# Sucralose

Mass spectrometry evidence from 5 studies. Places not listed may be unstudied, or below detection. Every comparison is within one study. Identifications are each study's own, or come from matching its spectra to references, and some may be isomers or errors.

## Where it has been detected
- feces (Homo sapiens): 2 studies
- urine (Homo sapiens): 2 studies
- feces (microbial community with Homo sapiens): 1 study